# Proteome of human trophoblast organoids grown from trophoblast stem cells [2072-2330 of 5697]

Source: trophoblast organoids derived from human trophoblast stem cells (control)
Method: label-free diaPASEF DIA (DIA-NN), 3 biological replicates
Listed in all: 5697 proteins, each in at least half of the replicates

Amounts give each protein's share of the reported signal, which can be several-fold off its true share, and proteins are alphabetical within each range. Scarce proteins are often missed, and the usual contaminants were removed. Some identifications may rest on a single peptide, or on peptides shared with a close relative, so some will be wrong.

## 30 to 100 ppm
AAAS (Aladin) [Q9NRG9]
AAMP (Angio-associated migratory cell protein) [Q13685]
AASDHPPT (L-aminoadipate-semialdehyde dehydrogenase-phosphopantetheinyl transferase) [Q9NRN7]
ABHD10 (Palmitoyl-protein thioesterase ABHD10, mitochondrial) [Q9NUJ1]
ACADSB (Short/branched chain specific acyl-CoA dehydrogenase, mitochondrial) [P45954]
ACO1 (Cytoplasmic aconitate hydratase) [P21399]
ACSL4/ACSL3 (Long-chain-fatty-acid--CoA ligase 4) [O60488]
ACSS2 (Acetyl-coenzyme A synthetase, cytoplasmic) [Q9NR19]
ADRM1 (Proteasomal ubiquitin receptor ADRM1) [Q16186]
AGPAT5 (1-acyl-sn-glycerol-3-phosphate acyltransferase epsilon) [Q9NUQ2]
AKAP8L (A-kinase anchor protein 8-like) [Q9ULX6]
ANO10 (Anoctamin-10) [Q9NW15]
AP3M2/AP3M1 (AP-3 complex subunit mu-2) [P53677]
APPL1 (DCC-interacting protein 13-alpha) [Q9UKG1]
ARFGAP2 (ADP-ribosylation factor GTPase-activating protein 2) [Q8N6H7]
ARFIP2 (Arfaptin-2) [P53365]
ARGLU1 (Arginine and glutamate-rich protein 1) [Q9NWB6]
ARIH1 (E3 ubiquitin-protein ligase ARIH1) [Q9Y4X5]
ASAH1 (Acid ceramidase) [Q13510]
ATXN10 (Ataxin-10) [Q9UBB4]
BABAM1 (BRISC and BRCA1-A complex member 1) [Q9NWV8]
BABAM2 (BRISC and BRCA1-A complex member 2) [Q9NXR7]
BARGIN/SH3BP1 (Bargin) [Q6ZT62]
BCCIP (BRCA2 and CDKN1A-interacting protein) [Q9P287]
CBFB (Core-binding factor subunit beta) [Q13951]
CBS (Cystathionine beta-synthase) [P35520]
CCDC9 (Coiled-coil domain-containing protein 9) [Q9Y3X0]
CCDC97 (Coiled-coil domain-containing protein 97) [Q96F63]
CDCP1 (CUB domain-containing protein 1) [Q9H5V8]
CDK11B/CDK11A (Cyclin-dependent kinase 11B) [P21127]
CDK5RAP3 (CDK5 regulatory subunit-associated protein 3) [Q96JB5]
CFAP20 (Cilia- and flagella-associated protein 20) [Q9Y6A4]
CHERP (Calcium homeostasis endoplasmic reticulum protein) [Q8IWX8]
COA3 (Cytochrome c oxidase assembly factor 3 homolog, mitochondrial) [Q9Y2R0]
COPS5 (COP9 signalosome complex subunit 5) [Q92905]
COPS7B (COP9 signalosome complex subunit 7b) [Q9H9Q2]
CPD (Carboxypeptidase D) [O75976]
CPSF3 (Cleavage and polyadenylation specificity factor subunit 3) [Q9UKF6]
CROT (Peroxisomal carnitine O-octanoyltransferase) [Q9UKG9]
CRYBG1 (Beta/gamma crystallin domain-containing protein 1) [Q9Y4K1]
CSTF3 (Cleavage stimulation factor subunit 3) [Q12996]
CTBP1 (C-terminal-binding protein 1) [Q13363]
CTNNBL1 (Beta-catenin-like protein 1) [Q8WYA6]
CUL3 (Cullin-3) [Q13618]
CUL4A/CUL4B (Cullin-4A) [Q13619]
CUTC (Copper homeostasis protein cutC homolog) [Q9NTM9]
CYSTM1 (Cysteine-rich and transmembrane domain-containing protein 1) [Q9H1C7]
DAP3 (Small ribosomal subunit protein mS29) [P51398]
DBT (Lipoamide acyltransferase component of branched-chain alpha-keto acid dehydrogenase complex, mitochondrial) [P11182]
DCTD (Deoxycytidylate deaminase) [P32321]
DDX18 (ATP-dependent RNA helicase DDX18) [Q9NVP1]
DHRS7B (Dehydrogenase/reductase SDR family member 7B) [Q6IAN0]
DLG1 (Disks large homolog 1) [Q12959]
DNAJA3 (DnaJ homolog subfamily A member 3, mitochondrial) [Q96EY1]
DNAJB4 (DnaJ homolog subfamily B member 4) [Q9UDY4]
DNAJC19 (Mitochondrial import inner membrane translocase subunit TIM14) [Q96DA6]
DNASE2 (Deoxyribonuclease-2-alpha) [O00115]
DPP9 (Dipeptidyl peptidase 9) [Q86TI2]
DRAP1 (Dr1-associated corepressor) [Q14919]
ECHDC3 (Enoyl-CoA hydratase domain-containing protein 3, mitochondrial) [Q96DC8]
ECI2 (Enoyl-CoA delta isomerase 2) [O75521]
EIF2B4 (Translation initiation factor eIF2B subunit delta) [Q9UI10]
ELMOD2 (ELMO domain-containing protein 2) [Q8IZ81]
ELP1 (Elongator complex protein 1) [O95163]
ELP2 (Elongator complex protein 2) [Q6IA86]
EMC10 (ER membrane protein complex subunit 10) [Q5UCC4]
EMC6 (ER membrane protein complex subunit 6) [Q9BV81]
EMC7 (Endoplasmic reticulum membrane protein complex subunit 7) [Q9NPA0]
ENY2 (Transcription and mRNA export factor ENY2) [Q9NPA8]
EPB41L3 (Band 4.1-like protein 3) [Q9Y2J2]
EXOC7 (Exocyst complex component 7) [Q9UPT5]
EXOSC4 (Exosome complex component RRP41) [Q9NPD3]
FAF1 (FAS-associated factor 1) [Q9UNN5]
FAH (Fumarylacetoacetase) [P16930]
FAM83H (Protein FAM83H) [Q6ZRV2]
FBLIM1 (Filamin-binding LIM protein 1) [Q8WUP2]
FBN1/FBN2 (Fibrillin-1) [P35555]
FERMT2 (Fermitin family homolog 2) [Q96AC1]
FKBP8 (Peptidyl-prolyl cis-trans isomerase FKBP8) [Q14318]
FNBP1L (Formin-binding protein 1-like) [Q5T0N5]
FNTA (Protein farnesyltransferase/geranylgeranyltransferase type-1 subunit alpha) [P49354]
FSTL1 (Follistatin-related protein 1) [Q12841]
G3BP2 (Ras GTPase-activating protein-binding protein 2) [Q9UN86]
GAK (Cyclin-G-associated kinase) [O14976]
GALT (Galactose-1-phosphate uridylyltransferase) [P07902]
GAN (Gigaxonin) [Q9H2C0]
GBA1 (Lysosomal acid glucosylceramidase) [P04062]
GBE1 (1,4-alpha-glucan-branching enzyme) [Q04446]
GBF1 (Golgi-specific brefeldin A-resistance guanine nucleotide exchange factor 1) [Q92538]
GCA (Grancalcin) [P28676]
GFM1 (Elongation factor G, mitochondrial) [Q96RP9]
GGCT (Gamma-glutamylcyclotransferase) [O75223]
GMFG/GMFB (Glia maturation factor gamma) [O60234]
GTF2I (General transcription factor II-I) [P78347]
H1-10 (Histone H1.10) [Q92522]
HACD2 (Very-long-chain (3R)-3-hydroxyacyl-CoA dehydratase 2) [Q6Y1H2]
HDHD5 (Haloacid dehalogenase-like hydrolase domain-containing 5) [Q9BXW7]
HEBP1 (Heme-binding protein 1) [Q9NRV9]
HPRT1 (Hypoxanthine-guanine phosphoribosyltransferase) [P00492]
HSDL2 (Hydroxysteroid dehydrogenase-like protein 2) [Q6YN16]
HSPA4L (Heat shock 70 kDa protein 4L) [O95757]
IDH3G (Isocitrate dehydrogenase [NAD] subunit gamma, mitochondrial) [P51553]
IGF2BP2 (Insulin-like growth factor 2 mRNA-binding protein 2) [Q9Y6M1]
IKBIP (Inhibitor of nuclear factor kappa-B kinase-interacting protein) [Q70UQ0]
ILK (Scaffold protein ILK) [Q13418]
IRF3 (Interferon regulatory factor 3) [Q14653]
ITCH (E3 ubiquitin-protein ligase Itchy homolog) [Q96J02]
KPNA4 (Importin subunit alpha-3) [O00629]
KRTCAP2 (Dolichyl-diphosphooligosaccharide--protein glycosyltransferase subunit KCP2) [Q8N6L1]
LAP3 (Cytosol aminopeptidase) [P28838]
LARS2 (Leucine--tRNA ligase, mitochondrial) [Q15031]
LDLR (Low-density lipoprotein receptor) [P01130]
LGMN (Legumain) [Q99538]
LIMS1/LIMS2 (LIM and senescent cell antigen-like-containing domain protein 1) [P48059]
LNPK (Endoplasmic reticulum junction formation protein lunapark) [Q9C0E8]
LSM12 (Protein LSM12) [Q3MHD2]
LSR (Lipolysis-stimulated lipoprotein receptor) [Q86X29]
LZIC (Protein LZIC) [Q8WZA0]
MAP1S (Microtubule-associated protein 1S) [Q66K74]
MFSD10 (Major facilitator superfamily domain-containing protein 10) [Q14728]
MIX23 (Protein MIX23) [Q4VC31]
MMGT1 (ER membrane protein complex subunit 5) [Q8N4V1]
MPI (Mannose-6-phosphate isomerase) [P34949]
MRPL1 (Large ribosomal subunit protein uL1m) [Q9BYD6]
MRPL21 (Large ribosomal subunit protein bL21m) [Q7Z2W9]
MRPL45 (Large ribosomal subunit protein mL45) [Q9BRJ2]
MRPL53 (Large ribosomal subunit protein mL53) [Q96EL3]
MRPL58 (Large ribosomal subunit protein mL62) [Q14197]
MRPS18A (Large ribosomal subunit protein mL66) [Q9NVS2]
MRPS18B (Small ribosomal subunit protein mS40) [Q9Y676]
MRPS34 (Small ribosomal subunit protein mS34) [P82930]
MRPS7 (Small ribosomal subunit protein uS7m) [Q9Y2R9]
MSH2 (DNA mismatch repair protein Msh2) [P43246]
MTX1 (Metaxin-1) [Q13505]
MXRA8 (Matrix remodeling-associated protein 8) [Q9BRK3]
NAA16/NAA15 (N-alpha-acetyltransferase 16, NatA auxiliary subunit) [Q6N069]
NCAPD2 (Condensin complex subunit 1) [Q15021]
NCBP2 (Nuclear cap-binding protein subunit 2) [P52298]
NCK1 (SH2/SH3 adapter protein NCK1) [P16333]
NDRG3 (Protein NDRG3) [Q9UGV2]
NDUFA12 (NADH dehydrogenase [ubiquinone] 1 alpha subcomplex subunit 12) [Q9UI09]
NDUFA6 (NADH dehydrogenase [ubiquinone] 1 alpha subcomplex subunit 6) [P56556]
NDUFAF3 (NADH dehydrogenase [ubiquinone] 1 alpha subcomplex assembly factor 3) [Q9BU61]
NDUFAF4 (NADH dehydrogenase [ubiquinone] 1 alpha subcomplex assembly factor 4) [Q9P032]
NDUFS4 (NADH dehydrogenase [ubiquinone] iron-sulfur protein 4, mitochondrial) [O43181]
NEU1 (Sialidase-1) [Q99519]
NFKB2 (Nuclear factor NF-kappa-B p100 subunit) [Q00653]
NTMT1 (N-terminal Xaa-Pro-Lys N-methyltransferase 1) [Q9BV86]
NUP107 (Nuclear pore complex protein Nup107) [P57740]
NUP155 (Nuclear pore complex protein Nup155) [O75694]
NUP210 (Nuclear pore membrane glycoprotein 210) [Q8TEM1]
NUP214 (Nuclear pore complex protein Nup214) [P35658]
NUP35 (Nucleoporin NUP35) [Q8NFH5]
NUP43 (Nucleoporin Nup43) [Q8NFH3]
OGA (Protein O-GlcNAcase) [O60502]
OSBP (Oxysterol-binding protein 1) [P22059]
PARVA (Alpha-parvin) [Q9NVD7]
PBDC1 (Protein PBDC1) [Q9BVG4]
PDLIM2 (PDZ and LIM domain protein 2) [Q96JY6]
PEX14 (Peroxisomal membrane protein PEX14) [O75381]
PFN2 (Profilin-2) [P35080]
PHPT1 (14 kDa phosphohistidine phosphatase) [Q9NRX4]
PLCB3 (1-phosphatidylinositol 4,5-bisphosphate phosphodiesterase beta-3) [Q01970]
PLEKHA6 (Pleckstrin homology domain-containing family A member 6) [Q9Y2H5]
PML (Protein PML) [P29590]
PMVK (Phosphomevalonate kinase) [Q15126]
PNPT1 (Polyribonucleotide nucleotidyltransferase 1, mitochondrial) [Q8TCS8]
POLR1C (DNA-directed RNA polymerases I and III subunit RPAC1) [O15160]
POLR2B (DNA-directed RNA polymerase II subunit RPB2) [P30876]
POLR2H (DNA-directed RNA polymerases I, II, and III subunit RPABC3) [P52434]
PPP2R5C/PPP2R5D (Serine/threonine-protein phosphatase 2A 56 kDa regulatory subunit gamma isoform) [Q13362]
PPP3R1 (Calcineurin subunit B type 1) [P63098]
PPP4R1 (Serine/threonine-protein phosphatase 4 regulatory subunit 1) [Q8TF05]
PPP5C (Serine/threonine-protein phosphatase 5) [P53041]
PQBP1 (Polyglutamine-binding protein 1) [O60828]
PRKACA/PRKACB (cAMP-dependent protein kinase catalytic subunit alpha) [P17612]
PRKAG1/PRKAG2 (5'-AMP-activated protein kinase subunit gamma-1) [P54619]
PRPF4 (U4/U6 small nuclear ribonucleoprotein Prp4) [O43172]
PRRC2C (Protein PRRC2C) [Q9Y520]
PRSS8 (Prostasin) [Q16651]
PTCD3 (Small ribosomal subunit protein mS39) [Q96EY7]
PUM1 (Pumilio homolog 1) [Q14671]
RABIF (Guanine nucleotide exchange factor MSS4) [P47224]
RAD50 (DNA repair protein RAD50) [Q92878]
RAI14 (Ankycorbin) [Q9P0K7]
RAP2B (Ras-related protein Rap-2b) [P61225]
RDH11 (Retinol dehydrogenase 11) [Q8TC12]
RFC2 (Replication factor C subunit 2) [P35250]
RFC5 (Replication factor C subunit 5) [P40937]
RHEB (GTP-binding protein Rheb) [Q15382]
RNMT (mRNA cap guanine-N(7) methyltransferase) [O43148]
RPF2 (Ribosome production factor 2 homolog) [Q9H7B2]
RPS6KA3/RPS6KA2/RPS6KA1 (Ribosomal protein S6 kinase alpha-3) [P51812]
RPS6KA4 (Ribosomal protein S6 kinase alpha-4) [O75676]
RRAGB/RRAGA (Ras-related GTP-binding protein B) [Q5VZM2]
RRAS2 (Ras-related protein R-Ras2) [P62070]
RRP1 (Ribosomal RNA processing protein 1 homolog A) [P56182]
RTN2 (Reticulon-2) [O75298]
SACM1L (Phosphatidylinositol-3-phosphatase SAC1) [Q9NTJ5]
SAMM50 (Sorting and assembly machinery component 50 homolog) [Q9Y512]
SAR1B (Small COPII coat GTPase SAR1B) [Q9Y6B6]
SART1 (U4/U6.U5 tri-snRNP-associated protein 1) [O43290]
SART3 (Spliceosome associated factor 3, U4/U6 recycling protein) [Q15020]
SCARB2 (Lysosome membrane protein 2) [Q14108]
SCYL1 (N-terminal kinase-like protein) [Q96KG9]
SDCBP (Syntenin-1) [O00560]
SDF2L1 (Stromal cell-derived factor 2-like protein 1) [Q9HCN8]
SEC24A (Protein transport protein Sec24A) [O95486]
SERPINE1 (Plasminogen activator inhibitor 1) [P05121]
SH3PXD2B (SH3 and PX domain-containing protein 2B) [A1X283]
SIGLEC5/SIGLEC14 (Sialic acid-binding Ig-like lectin 5) [O15389]
SLC22A11 (Solute carrier family 22 member 11) [Q9NSA0]
SMARCA2/SMARCA4 (SWI/SNF-related matrix-associated actin-dependent regulator of chromatin subfamily A member 2) [P51531]
SMARCC1 (SWI/SNF complex subunit SMARCC1) [Q92922]
SMARCD2 (SWI/SNF-related matrix-associated actin-dependent regulator of chromatin subfamily D member 2) [Q92925]
SMC3 (Structural maintenance of chromosomes protein 3) [Q9UQE7]
SMN1 (Survival motor neuron protein) [Q16637]
SNRPC (U1 small nuclear ribonucleoprotein C) [P09234]
SOD2 (Superoxide dismutase [Mn], mitochondrial) [P04179]
SP6 (Transcription factor Sp6) [Q3SY56]
SPINT2 (Kunitz-type protease inhibitor 2) [O43291]
SPRYD4 (SPRY domain-containing protein 4) [Q8WW59]
SQLE (Squalene monooxygenase) [Q14534]
SRSF10 (Serine/arginine-rich splicing factor 10) [O75494]
STX12 (Syntaxin-12) [Q86Y82]
SUMF2 (Inactive C-alpha-formylglycine-generating enzyme 2) [Q8NBJ7]
SUPT5H (Transcription elongation factor SPT5) [O00267]
TACC2 (Transforming acidic coiled-coil-containing protein 2) [O95359]
TENM4/TENM3 (Teneurin-4) [Q6N022]
TIAL1 (Nucleolysin TIAR) [Q01085]
TJP1 (Tight junction protein 1) [Q07157]
TMEM11 (Transmembrane protein 11, mitochondrial) [P17152]
TMEM40 (Transmembrane protein 40) [Q8WWA1]
TMEM87A (Transmembrane protein 87A) [Q8NBN3]
TOMM34 (Mitochondrial import receptor subunit TOM34) [Q15785]
TOR1B (Torsin-1B) [O14657]
TPBG (Trophoblast glycoprotein) [Q13641]
TPD52L1 (Tumor protein D53) [Q16890]
TRAPPC4 (Trafficking protein particle complex subunit 4) [Q9Y296]
TRAPPC5 (Trafficking protein particle complex subunit 5) [Q8IUR0]
TRIM25 (E3 ubiquitin/ISG15 ligase TRIM25) [Q14258]
TRMT10C (tRNA methyltransferase 10 homolog C) [Q7L0Y3]
UBAP2L (Ubiquitin-associated protein 2-like) [Q14157]
UBE3A (Ubiquitin-protein ligase E3A) [Q05086]
UBL4A (Ubiquitin-like protein 4A) [P11441]
UBXN1 (UBX domain-containing protein 1) [Q04323]
UCHL1 (Ubiquitin carboxyl-terminal hydrolase isozyme L1) [P09936]
UNC13D (Protein unc-13 homolog D) [Q70J99]
USP39 (Ubiquitin carboxyl-terminal hydrolase 39) [Q53GS9]
USP8 (Ubiquitin carboxyl-terminal hydrolase 8) [P40818]
USP9Y/USP9X (Ubiquitin carboxyl-terminal hydrolase 9Y) [O00507]
WASL (Actin nucleation-promoting factor WASL) [O00401]
WBP11 (WW domain-binding protein 11) [Q9Y2W2]
XPO5 (Exportin-5) [Q9HAV4]
XRN2 (5'-3' exoribonuclease 2) [Q9H0D6]
YIPF5 (Protein YIPF5) [Q969M3]
YIPF6 (Protein YIPF6) [Q96EC8]
ZC3H15 (Zinc finger CCCH domain-containing protein 15) [Q8WU90]
ZC3HAV1 (Zinc finger CCCH-type antiviral protein 1) [Q7Z2W4]